Title: dnaC, Replicative helicase loader DnaC in Escherichia coli

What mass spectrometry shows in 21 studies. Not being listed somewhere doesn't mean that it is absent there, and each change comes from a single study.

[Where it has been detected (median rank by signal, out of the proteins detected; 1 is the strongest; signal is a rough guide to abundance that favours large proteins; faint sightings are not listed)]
  biofilm [rank 1100 of 2400 (1 study)]
  cultured cells (Escherichia coli with Escherichia virus T7) [rank 1500 of 2700 (1 study)]
  cultured cells [rank 1400 of 2300 (17 studies, middle half 1200 to 1600)]
  cultured cells (Escherichia coli with Escherichia phage hildybeyeler) [rank 1600 of 2400 (1 study)]

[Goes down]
  Escherichia coli K-12 MG1655 cells grown in Gutnick minimal medium and nitrogen-starved for 24 h; sdsR deletion vs wild type: 1.4x (n=3)